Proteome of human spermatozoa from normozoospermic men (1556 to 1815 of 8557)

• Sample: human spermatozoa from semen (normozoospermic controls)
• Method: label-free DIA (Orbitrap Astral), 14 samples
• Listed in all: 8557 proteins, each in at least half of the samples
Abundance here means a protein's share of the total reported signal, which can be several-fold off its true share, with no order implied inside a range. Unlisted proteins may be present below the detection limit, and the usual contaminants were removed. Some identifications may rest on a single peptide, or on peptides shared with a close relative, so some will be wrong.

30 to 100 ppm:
ABCE1 (ATP-binding cassette sub-family E member 1); ABCG2 (Broad substrate specificity ATP-binding cassette transporter ABCG2); ACOT7 (Cytosolic acyl coenzyme A thioester hydrolase); ACSL5 (Long-chain-fatty-acid--CoA ligase 5); ACTL7B (Actin-like protein 7B); ACTR2 (Actin-related protein 2); ADPRS (ADP-ribosylhydrolase ARH3); ADRM1 (Proteasomal ubiquitin receptor ADRM1); AGPAT2 (1-acyl-sn-glycerol-3-phosphate acyltransferase beta); AGPS (Alkyldihydroxyacetonephosphate synthase, peroxisomal); ALDH1A1 (Aldehyde dehydrogenase 1A1); ANXA13 (Annexin A13); ANXA4 (Annexin A4); ANXA7 (Annexin A7).
AOX1 (Aldehyde oxidase); AP2A2 (AP-2 complex subunit alpha-2); AP2M1 (AP-2 complex subunit mu); AP2S1 (AP-2 complex subunit sigma); APOA1 (Apolipoprotein A-I); APPL2 (DCC-interacting protein 13-beta); ARFGEF1 (Brefeldin A-inhibited guanine nucleotide-exchange protein 1); ARL2 (ADP-ribosylation factor-like protein 2); ARMH1 (Armadillo-like helical domain containing protein 1); ATP6V0A1 (V-type proton ATPase 116 kDa subunit a 1); ATP6V0D1 (V-type proton ATPase subunit d 1); ATP6V1E1 (V-type proton ATPase subunit E 1); ATRX (Transcriptional regulator ATRX); ATXN3L (Ataxin-3-like protein).
BARHL1/BARHL2 (BarH-like 1 homeobox protein); BCKDHB (2-oxoisovalerate dehydrogenase subunit beta, mitochondrial); BCS1L (Mitochondrial chaperone BCS1); BDH1 (D-beta-hydroxybutyrate dehydrogenase, mitochondrial); BNIP1 (Vesicle transport protein SEC20); C2orf74 (Uncharacterized protein C2orf74); CAB39 (Calcium-binding protein 39); CACNA2D2 (Voltage-dependent calcium channel subunit alpha-2/delta-2); CACYBP (Calcyclin-binding protein); CAD (Multifunctional protein CAD); CALCOCO1 (Calcium-binding and coiled-coil domain-containing protein 1); CAMK2D (Calcium/calmodulin-dependent protein kinase type II subunit delta); CAPN11 (Calpain-11); CATSPERB (Cation channel sperm-associated auxiliary subunit beta).
CCDC42 (Coiled-coil domain-containing protein 42); CCS (Copper chaperone for superoxide dismutase); CEP135 (Centrosomal protein of 135 kDa); CFAP210 (Cilia- and flagella- associated protein 210); CIMAP1C (Protein CIMAP1C); CIMAP2 (Ciliary microtubule-associated protein 2); CKLF (Chemokine-like factor); COG7 (Conserved oligomeric Golgi complex subunit 7); COPE (Coatomer subunit epsilon); COPG2 (Coatomer subunit gamma-2); CPM (Carboxypeptidase M); CRELD2 (Protein disulfide isomerase CRELD2); CRISPLD2 (Cysteine-rich secretory protein LCCL domain-containing 2); CSNK1G1 (Casein kinase I isoform gamma-1).
CTDNEP1 (CTD nuclear envelope phosphatase 1); CTSB (Cathepsin B); CUL2 (Cullin-2); CYB5D1 (Cytochrome b5 domain-containing protein 1); DCAF7 (DDB1- and CUL4-associated factor 7); DDX1 (ATP-dependent RNA helicase DDX1); DGLUCY (D-glutamate cyclase, mitochondrial); DHRS7B (Dehydrogenase/reductase SDR family member 7B); DHX9 (ATP-dependent RNA helicase A); DLEC1 (Deleted in lung and esophageal cancer protein 1); DNAI4 (Dynein axonemal intermediate chain 4); DNM1L (Dynamin-1-like protein); DPEP1 (Dipeptidase 1); DYNC1LI1 (Cytoplasmic dynein 1 light intermediate chain 1).
DZIP3 (E3 ubiquitin-protein ligase DZIP3); EBP (3-beta-hydroxysteroid-Delta(8),Delta(7)-isomerase); EDC3 (Enhancer of mRNA-decapping protein 3); EDIL3 (EGF-like repeat and discoidin I-like domain-containing protein 3); EEFSEC (Selenocysteine-specific elongation factor); EIF2B3 (Translation initiation factor eIF2B subunit gamma); EIF3D (Eukaryotic translation initiation factor 3 subunit D); EIF3H (Eukaryotic translation initiation factor 3 subunit H); EIF4G2 (Eukaryotic translation initiation factor 4 gamma 2); EIF5 (Eukaryotic translation initiation factor 5); EML4 (Echinoderm microtubule-associated protein-like 4); ENOSF1 (Mitochondrial enolase superfamily member 1); ENPP3 (Ectonucleotide pyrophosphatase/phosphodiesterase family member 3); EZR (Ezrin).
FBXO2 (F-box only protein 2); GALK1 (Galactokinase); GALK2 (N-acetylgalactosamine kinase); GAS6 (Growth arrest-specific protein 6); GCA (Grancalcin); GCDH (Glutaryl-CoA dehydrogenase, mitochondrial); GDE1 (Glycerophosphodiester phosphodiesterase 1); GDF5-AS1 (Protein GDF5-AS1, mitochondrial); GLRX5 (Glutaredoxin-related protein 5, mitochondrial); GMPPA (Mannose-1-phosphate guanylyltransferase regulatory subunit alpha); GNAI2 (Guanine nucleotide-binding protein G(i) subunit alpha-2); GRK3 (G protein-coupled receptor kinase 3); GSK3A (Glycogen synthase kinase-3 alpha); GSTCD (Glutathione S-transferase C-terminal domain-containing protein).
GSTZ1 (Maleylacetoacetate isomerase); GYG1 (Glycogenin-1); H1-7 (Testis-specific H1 histone); HACD3 (Very-long-chain (3R)-3-hydroxyacyl-CoA dehydratase 3); HAUS4 (HAUS augmin-like complex subunit 4); HBG1 (Hemoglobin subunit gamma-1); HDHD2 (Haloacid dehalogenase-like hydrolase domain-containing protein 2); HEBP2 (Heme-binding protein 2); HEXB (Beta-hexosaminidase subunit beta); HIP1 (Huntingtin-interacting protein 1); HNRNPH1 (Heterogeneous nuclear ribonucleoprotein H); HOOK1 (Protein Hook homolog 1); IDI1 (Isopentenyl-diphosphate Delta-isomerase 1); IFT122 (Intraflagellar transport protein 122 homolog).
IFT140 (Intraflagellar transport protein 140 homolog); IFT70B (Intraflagellar transport protein 70B); ILVBL (2-hydroxyacyl-CoA lyase 2); INTS11 (Integrator complex subunit 11); IQCC (IQ domain-containing protein C); IQCD (Dynein regulatory complex protein 10); IQCF6 (IQ domain-containing protein F6); IQUB (IQ motif and ubiquitin-like domain-containing protein); IST1 (IST1 homolog); ISYNA1 (Inositol-3-phosphate synthase 1); KRT18 (Keratin, type I cytoskeletal 18); KRTCAP2 (Dolichyl-diphosphooligosaccharide--protein glycosyltransferase subunit KCP2); LAMC1 (Laminin subunit gamma-1); LCMT1 (Leucine carboxyl methyltransferase 1).
LIPE (Hormone-sensitive lipase); LRGUK (Leucine-rich repeat and guanylate kinase domain-containing protein); LRP1B (Low-density lipoprotein receptor-related protein 1B); LYZL1 (Lysozyme-like protein 1); MAP2K2 (Dual specificity mitogen-activated protein kinase kinase 2); MAP3K4 (Mitogen-activated protein kinase kinase kinase 4); MAPK3 (Mitogen-activated protein kinase 3); MATN2 (Matrilin-2); MESD (LRP chaperone MESD); MLYCD (Malonyl-CoA decarboxylase, mitochondrial); MMS19 (MMS19 nucleotide excision repair protein homolog); MMUT (Methylmalonyl-CoA mutase, mitochondrial); MPO (Myeloperoxidase); MROH1 (Maestro heat-like repeat-containing protein family member 1).
MSTO1 (Protein misato homolog 1); MT-ND4 (NADH-ubiquinone oxidoreductase chain 4); MVK (Mevalonate kinase); MVP (Major vault protein); MYH14 (Myosin-14); MYH15 (Myosin-15); MYO1C (Unconventional myosin-Ic); MYOF (Myoferlin); NADSYN1 (Glutamine-dependent NAD(+) synthetase); NAE1 (NEDD8-activating enzyme E1 regulatory subunit); NAP1L4 (Nucleosome assembly protein 1-like 4); NDRG2 (Protein NDRG2); NDST1 (Bifunctional heparan sulfate N-deacetylase/N-sulfotransferase 1); NDUFB10 (NADH dehydrogenase [ubiquinone] 1 beta subcomplex subunit 10).
NDUFB8 (NADH dehydrogenase [ubiquinone] 1 beta subcomplex subunit 8, mitochondrial); NDUFB9 (NADH dehydrogenase [ubiquinone] 1 beta subcomplex subunit 9); NDUFS8 (NADH dehydrogenase [ubiquinone] iron-sulfur protein 8, mitochondrial); NEFH (Neurofilament heavy polypeptide); NPIPB8/NPIPB9 (Nuclear pore complex-interacting protein family member B8); NPLOC4 (Nuclear protein localization protein 4 homolog); NUDT2 (Bis(5'-nucleosyl)-tetraphosphatase [asymmetrical]); NUDT4 (Diphosphoinositol polyphosphate phosphohydrolase 2); NUP160 (Nuclear pore complex protein Nup160); NUP88 (Nuclear pore complex protein Nup88); PADI2 (Protein-arginine deiminase type-2); PAEP (Glycodelin); PAPSS2 (Bifunctional 3'-phosphoadenosine 5'-phosphosulfate synthase 2); PCYT1A (Choline-phosphate cytidylyltransferase A).
PCYT1B (Choline-phosphate cytidylyltransferase B); PDILT (Protein disulfide-isomerase-like protein of the testis); PDK3 ([Pyruvate dehydrogenase (acetyl-transferring)] kinase isozyme 3, mitochondrial); PDXDC1 (Pyridoxal-dependent decarboxylase domain-containing protein 1); PLA2G7 (Platelet-activating factor acetylhydrolase); PLAA (Phospholipase A-2-activating protein); PLCZ1 (1-phosphatidylinositol 4,5-bisphosphate phosphodiesterase zeta-1); PNPT1 (Polyribonucleotide nucleotidyltransferase 1, mitochondrial); PPCS (Phosphopantothenate--cysteine ligase); PPFIBP2 (Liprin-beta-2); PPP2R5A (Serine/threonine-protein phosphatase 2A 56 kDa regulatory subunit alpha isoform); PREP (Prolyl endopeptidase); PRKAG1 (5'-AMP-activated protein kinase subunit gamma-1); PRNP (Major prion protein).
PSD3 (PH and SEC7 domain-containing protein 3); PSMB4 (Proteasome subunit beta type-4); PSMD14 (26S proteasome non-ATPase regulatory subunit 14); QDPR (Dihydropteridine reductase); RAB1A (Ras-related protein Rab-1A); RAB4A (Ras-related protein Rab-4A); RAB5B (Ras-related protein Rab-5B); RAB8A (Ras-related protein Rab-8A); RABL3 (Rab-like protein 3); RAF1 (RAF proto-oncogene serine/threonine-protein kinase); RALGAPB (Ral GTPase-activating protein subunit beta); RCC1 (Regulator of chromosome condensation); RDH14 (Retinol dehydrogenase 14); RELCH (RAB11-binding protein RELCH).
RIPOR2 (Rho family-interacting cell polarization regulator 2); RNASE13 (Probable inactive ribonuclease-like protein 13); RPL19 (Large ribosomal subunit protein eL19); RPL38 (Large ribosomal subunit protein eL38); RPL5 (Large ribosomal subunit protein uL18); RTCA (RNA 3'-terminal phosphate cyclase); RTN3 (Reticulon-3); RTN4 (Reticulon-4); SAAL1 (Protein SAAL1); SCRN1 (Secernin-1); SEC23IP (SEC23-interacting protein); SELENBP1 (Methanethiol oxidase); SH3GLB2 (Endophilin-B2); SKIC3 (Superkiller complex protein 3).
SLC25A12 (Electrogenic aspartate/glutamate antiporter SLC25A12, mitochondrial); SLC25A2 (Mitochondrial ornithine transporter 2); SLC25A35 (Solute carrier family 25 member 35); SLC25A42 (Mitochondrial coenzyme A transporter SLC25A42); SLC35A4 (SLC35A4 upstream open reading frame protein); SMCP (Sperm mitochondrial-associated cysteine-rich protein); SPAG17 (Sperm-associated antigen 17); SPATA17 (Spermatogenesis-associated protein 17); SPATA31C2 (Spermatogenesis-associated protein 31C2); SPATA31E1 (Spermatogenesis-associated protein 31E1); SPATA33 (Spermatogenesis-associated protein 33); SRI (Sorcin); SRPRB (Signal recognition particle receptor subunit beta); SSR3 (Translocon-associated protein subunit gamma).
STKLD1 (Serine/threonine kinase-like domain-containing protein STKLD1); STOM (Stomatin); SUCLG2 (Succinate--CoA ligase [GDP-forming] subunit beta, mitochondrial); SYVN1 (E3 ubiquitin-protein ligase synoviolin); TARS3 (Threonine--tRNA ligase 2, cytoplasmic); TBC1D15 (TBC1 domain family member 15); TBC1D25 (TBC1 domain family member 25); TBC1D5 (TBC1 domain family member 5); TBCB (Tubulin-folding cofactor B); TBCD (Tubulin-specific chaperone D); TLE1 (Transducin-like enhancer protein 1); TLN1 (Talin-1); TMCO1 (Calcium load-activated calcium channel); TMEM120A (Transmembrane protein 120A).
TMEM209 (Transmembrane protein 209); TMEM38B (Trimeric intracellular cation channel type B); TMEM43 (Transmembrane protein 43); TMEM50B (Transmembrane protein 50B); TOMM34 (Mitochondrial import receptor subunit TOM34); TOMM5 (Mitochondrial import receptor subunit TOM5 homolog); TPMT (Thiopurine S-methyltransferase); TSNAXIP1 (Translin-associated factor X-interacting protein 1); TSPAN8 (Tetraspanin-8); TSSK4 (Testis-specific serine/threonine-protein kinase 4); TTC21A (Tetratricopeptide repeat protein 21A); TTC39A (Tetratricopeptide repeat protein 39A); TUBB2A (Tubulin beta-2A chain); TUBG1 (Tubulin gamma-1 chain).
TXNRD1 (Thioredoxin reductase 1, cytoplasmic); UBE2K (Ubiquitin-conjugating enzyme E2 K); UBXN11 (UBX domain-containing protein 11); UCHL5 (Ubiquitin carboxyl-terminal hydrolase isozyme L5); VTA1 (Vacuolar protein sorting-associated protein VTA1 homolog); WDR35 (WD repeat-containing protein 35); WDR64 (WD repeat-containing protein 64); WIPI2 (WD repeat domain phosphoinositide-interacting protein 2).